IPI3 (Pre-rRNA-processing protein IPI3), Saccharomyces cerevisiae

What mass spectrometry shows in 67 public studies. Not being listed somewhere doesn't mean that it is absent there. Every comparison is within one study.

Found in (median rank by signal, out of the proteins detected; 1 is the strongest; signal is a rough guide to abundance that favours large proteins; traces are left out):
- cultured cells — no. 1300 of 3400 (60 studies, middle half 1100 to 1600)

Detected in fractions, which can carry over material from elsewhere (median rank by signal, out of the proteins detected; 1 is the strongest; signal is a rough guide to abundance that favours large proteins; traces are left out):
- cultured cells, 78,000 g pellet — no. 350 of 2800 (1 study)
- cultured cells, ribosomes — no. 370 of 1900 (1 study)
- cultured cells, crude membranes — no. 590 of 3500 (1 study)
- cultured cells, chromatin — no. 720 of 4300 (2 studies, 460 to 980)
- cultured cells, insoluble fraction — no. 710 of 2800 (1 study)
- cultured cells, 24,000 g pellet — no. 830 of 3400 (1 study)
- cultured cells, soluble fraction — no. 760 of 2700 (1 study)

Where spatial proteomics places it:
- nucleus — yeast cells

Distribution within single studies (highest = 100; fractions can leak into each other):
- fractions of cultured cells: crude membranes 100, carbonate-washed membranes 59, whole 53, ER membranes, Rtn1 immunoisolation 24
- fractions of cultured cells: 78,000 g pellet 100, 24,000 g pellet 43, 1,000 g pellet 32, cytosol 28, down to 6,000 g pellet 22

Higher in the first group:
- Zeocin vs untreated, in wild-type cells — chromatin fraction of alpha-factor G1-arrested Saccharomyces cerevisiae cells — 1.3-fold (n=3)
- 2 h recovery vs YPE growth, wild type — Saccharomyces cerevisiae cells — 2-fold (n=3)

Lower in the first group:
- tunicamycin (4 h) vs untreated — wild-type Saccharomyces cerevisiae cells grown in SCD medium — 2.1-fold (n=4)
- tunicamycin (4 h) vs untreated, in rpn4 deletion cells — wild-type Saccharomyces cerevisiae cells grown in SCD medium — 1.7-fold (n=4)
- 37 °C for 60 min vs 25 °C, Hsf1-depleted Msn2/4-deleted cells — Saccharomyces cerevisiae cells — 1.6-fold (n=3)
- Hsf1 depletion with Msn2/Msn4 deletion vs wild type, at 37 °C for 60 min — Saccharomyces cerevisiae cells — 1.5-fold (n=3)
- 10 mM 3-AT (15 min) vs untreated, monosome fraction — sucrose gradient fractions of formaldehyde-crosslinked cytoplasmic extracts from Saccharomyces cerevisiae BY4741 cells — 2.1-fold (n=4)
- 8 mM DTT (2 h) vs untreated — whole-cell homogenate of Saccharomyces cerevisiae (strain SSY122) cells grown in SCD medium — 1.5-fold (n=3)
- 2 ug/ml tunicamycin (3 h) vs untreated — whole-cell homogenate of Saccharomyces cerevisiae (strain SSY122) cells grown in SCD medium — 1.7-fold (n=3)
- ethanol vs glucose as carbon source, wild type — Saccharomyces cerevisiae cells — 2.2-fold (n=4)

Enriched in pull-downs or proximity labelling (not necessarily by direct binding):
- His-Hsc82 pull-down vs untagged strain pull-down — cobalt-affinity pull-downs from UV-irradiated Saccharomyces cerevisiae W303 cells — quantified only in His-Hsc82 WT (n=3)
- His-Hsp90-Bpa pull-down vs untagged strain pull-down — cobalt-affinity pull-downs from UV-irradiated Saccharomyces cerevisiae W303 cells — quantified only in Hsp90-Bpa (n=3)

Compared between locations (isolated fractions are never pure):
- pellet vs supernatant fraction, unstressed — high-speed sedimentation fractions of cross-linked lysate of Saccharomyces cerevisiae cells expressing Myc-tagged Tpk3 — 4.8-fold higher (n=3)
- Elo3-isolated ER membranes vs whole cell lysate — Saccharomyces cerevisiae cells expressing Elo3 bait grown in SCD complete medium — 1.8-fold lower (n=3)
- Rtn1-isolated ER membranes vs whole cell lysate — Saccharomyces cerevisiae cells expressing Rtn1 bait grown in SCD complete medium — 2.1-fold lower (n=3)